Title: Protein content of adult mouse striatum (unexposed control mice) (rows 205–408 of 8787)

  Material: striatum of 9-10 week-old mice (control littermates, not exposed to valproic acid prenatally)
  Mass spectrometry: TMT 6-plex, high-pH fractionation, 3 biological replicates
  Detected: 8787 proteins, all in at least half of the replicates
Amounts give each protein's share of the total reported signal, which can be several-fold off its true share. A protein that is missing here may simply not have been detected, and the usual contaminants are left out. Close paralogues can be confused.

Rtn3 [Q9ES97]: 0.068%; Dlg2 [Q91XM9]: 0.068%; Ap3b2 [Q9JME5]: 0.067%; Eea1 [Q8BL66]: 0.067%; Hnrnpa2b1 [O88569]: 0.067%; Nf1 [Q04690]: 0.067%; Clasp2 [Q8BRT1]: 0.067%; Oxr1 [Q4KMM3]: 0.066%; H2bc14 [P10854]: 0.066%; Hnrnpu [Q8VEK3]: 0.066%; Akap5 [D3YVF0]: 0.066%; Ptprz1 [B9EKR1]: 0.066%; Sacs [Q9JLC8]: 0.065%; Vsnl1 [P62761]: 0.065%; Tpr [F6ZDS4]: 0.065%; Crocc [Q8CJ40]: 0.065%; Huwe1 [Q7TMY8]: 0.065%; Ppp3r1 [Q63810]: 0.064%; Stx1a [O35526]: 0.064%; Rtn4 [Q99P72]: 0.064%; Syn2 [Q64332]: 0.064%; Dctn1 [O08788]: 0.064%; Adcy5 [P84309]: 0.063%; Epb41l2 [O70318]: 0.063%; Pygb [Q8CI94]: 0.063%; Fh [P97807]: 0.063%; Sdhb [Q9CQA3]: 0.062%; Ndufv1 [Q91YT0]: 0.062%.
Nptn [P97300]: 0.062%; Npepps [Q11011]: 0.062%; Trio [Q0KL02]: 0.062%; Pde2a [Q922S4]: 0.062%; Hspe1 [Q64433]: 0.062%; Tubb4b [P68372]: 0.062%; Capzb [P47757]: 0.062%; Pde1b [Q01065]: 0.062%; Uchl1 [Q9R0P9]: 0.062%; Ldha [P06151]: 0.062%; Tkt [P40142]: 0.062%; Pc [Q05920]: 0.061%; Tufm [Q8BFR5]: 0.061%; Tagln3 [Q9R1Q8]: 0.061%; Prdx1 [P35700]: 0.061%; Pitpna [P53810]: 0.06%; P4hb [P09103]: 0.06%; Cct3 [P80318]: 0.06%; Ncam2 [O35136]: 0.06%; Tubb3 [Q9ERD7]: 0.06%; Gnai2 [P08752]: 0.06%; Rrbp1 [Q99PL5]: 0.06%; Vdac2 [Q60930]: 0.059%; Wdr1 [O88342]: 0.059%; Arpc2 [Q9CVB6]: 0.059%; Mical3 [Q8CJ19]: 0.059%; Akap9 [Q70FJ1]: 0.059%; Gria2 [P23819]: 0.058%.
Ctnna2 [Q61301]: 0.058%; Arf3 [P61205]: 0.058%; Clip1 [Q922J3]: 0.058%; Vcl [Q64727]: 0.058%; Gnb2 [P62880]: 0.058%; Gprin1 [Q3UNH4]: 0.058%; Ap3d1 [O54774]: 0.057%; Mapk1 [P63085]: 0.057%; Cct7 [P80313]: 0.057%; Tnr [Q8BYI9]: 0.057%; Phb2 [O35129]: 0.057%; Gls [D3Z7P3]: 0.057%; Ncdn [Q9Z0E0]: 0.057%; Unc13a [Q4KUS2]: 0.057%; Psd3 [Q2PFD7]: 0.057%; Actr3 [Q99JY9]: 0.057%; Sipa1l1 [Q8C0T5]: 0.056%; Bcas1 [Q80YN3]: 0.056%; Dpysl5 [Q9EQF6]: 0.056%; Calr [P14211]: 0.056%; Septin5 [Q9Z2Q6]: 0.056%; Lrrc7 [Q80TE7]: 0.055%; Rph3a [P47708]: 0.055%; Sv2a [Q9JIS5]: 0.055%; Nfasc [Q810U3]: 0.055%; Clip2 [Q9Z0H8]: 0.055%; Slc8a2 [Q8K596]: 0.055%; Cct5 [P80316]: 0.055%.
Rab3a [P63011]: 0.055%; Gda [Q9R111]: 0.055%; Slc25a22 [Q9D6M3]: 0.055%; Map4 [P27546]: 0.054%; Ctnnb1 [Q02248]: 0.054%; Prkcg [P63318]: 0.054%; Aldh5a1 [Q8BWF0]: 0.054%; Nnt [Q61941]: 0.054%; Vdac3 [Q60931]: 0.054%; Ranbp2 [Q9ERU9]: 0.054%; Bin1 [O08539]: 0.054%; H4c1 [P62806]: 0.054%; Mycbp2 [Q7TPH6]: 0.054%; Pdcd6ip [Q9WU78]: 0.054%; Hspa12a [Q8K0U4]: 0.054%; Afg3l2 [Q8JZQ2]: 0.053%; Me3 [Q8BMF3]: 0.053%; Crmp1 [P97427]: 0.053%; Sirt2 [Q8VDQ8]: 0.053%; Kif5b [Q61768]: 0.053%; Gpr158 [Q8C419]: 0.053%; Rap1gds1 [E9Q912]: 0.052%; Add1 [Q9QYC0]: 0.052%; Lgi1 [Q9JIA1]: 0.052%; Htt [P42859]: 0.052%; Dlg4 [Q62108]: 0.052%; Cox5b [P19536]: 0.052%; Itsn1 [Q9Z0R4]: 0.052%.
Aldh1l1 [Q8R0Y6]: 0.052%; Fscn1 [Q61553]: 0.052%; Cldn11 [Q60771]: 0.051%; Aldoc [P05063]: 0.051%; Uqcrc1 [Q9CZ13]: 0.051%; Calb1 [P12658]: 0.051%; Prkar2b [P31324]: 0.051%; Rab10 [P61027]: 0.051%; Sv2b [Q8BG39]: 0.051%; Hnrnpa3 [Q8BG05]: 0.051%; Pdhb [Q9D051]: 0.051%; Msn [P26041]: 0.051%; Wdr7 [Q920I9]: 0.051%; Ccdc88a [Q5SNZ0]: 0.051%; Cap2 [Q9CYT6]: 0.05%; Vps35 [Q9EQH3]: 0.05%; Ddb1 [Q3U1J4]: 0.05%; Camkv [Q3UHL1]: 0.05%; Sbf1 [Q6ZPE2]: 0.05%; Vps13a [Q5H8C4]: 0.05%; Acta2 [P62737]: 0.05%; Ptk2b [Q9QVP9]: 0.05%; Caskin1 [Q6P9K8]: 0.049%; Napg [Q9CWZ7]: 0.049%; Myo6 [Q64331]: 0.049%; Dbn1 [Q9QXS6]: 0.049%; Eif3a [P23116]: 0.049%; Cct2 [P80314]: 0.049%.
Hnrnpm [Q9D0E1]: 0.049%; Pgm1 [Q9D0F9]: 0.049%; Ktn1 [Q61595]: 0.048%; Taldo1 [Q93092]: 0.048%; Aars1 [Q8BGQ7]: 0.048%; Dpp6 [Q9Z218]: 0.048%; Tppp [Q7TQD2]: 0.048%; Amph [Q7TQF7]: 0.048%; Ddx5 [Q61656]: 0.047%; Nme1 [P15532]: 0.047%; Phactr1 [Q2M3X8]: 0.047%; Kif21a [Q9QXL2]: 0.047%; Gcn1 [E9PVA8]: 0.047%; Tcp1 [P11983]: 0.047%; Letm1 [Q9Z2I0]: 0.047%; Tpp2 [Q64514]: 0.047%; Rab3c [P62823]: 0.046%; Vat1l [Q80TB8]: 0.046%; Mthfd1l [Q3V3R1]: 0.046%; Hip1r [Q9JKY5]: 0.046%; Pabpc1 [P29341]: 0.046%; Septin3 [Q9Z1S5]: 0.046%; Plxna4 [Q80UG2]: 0.046%; Yars1 [Q91WQ3]: 0.046%; Alcam [Q61490]: 0.046%; Eef1a1 [P10126]: 0.046%; Pafah1b1 [P63005]: 0.046%; Rac1 [P63001]: 0.046%.
Lmnb1 [P14733]: 0.046%; Nrxn3 [Q6P9K9]: 0.046%; Bcr [Q6PAJ1]: 0.046%; Mink1 [Q9JM52]: 0.046%; Dlat [Q8BMF4]: 0.045%; Strn [O55106]: 0.045%; Numa1 [E9Q7G0]: 0.045%; Eif4g3 [Q80XI3]: 0.045%; Myo1d [Q5SYD0]: 0.045%; Slc3a2 [P10852]: 0.045%; Cep170b [Q80U49]: 0.045%; Hnrnpul2 [Q00PI9]: 0.044%; H1-4 [P43274]: 0.044%; Rab1a [P62821]: 0.044%; Agap2 [Q3UHD9]: 0.044%; Usp5 [P56399]: 0.044%; L1cam [P11627]: 0.044%; Ppp2r2a [Q6P1F6]: 0.044%; Pygm [Q9WUB3]: 0.044%; Slc25a11 [Q9CR62]: 0.044%; Vapa [Q9WV55]: 0.044%; Cct4 [P80315]: 0.044%; Ngef [Q8CHT1]: 0.044%; Rbmx [Q9WV02]: 0.044%; Acsl6 [Q91WC3]: 0.044%; Atp6v1h [Q8BVE3]: 0.044%; Cntnap1 [O54991]: 0.044%; Ptprd [Q64487]: 0.044%.
Arhgdia [Q99PT1]: 0.044%; Dpysl3 [Q62188]: 0.044%; Dpp10 [Q6NXK7]: 0.043%; Ddah1 [Q9CWS0]: 0.043%; Cox6b1 [P56391]: 0.043%; Rgs9 [O54828]: 0.043%; Park7 [Q99LX0]: 0.043%; Adam22 [Q9R1V6]: 0.043%.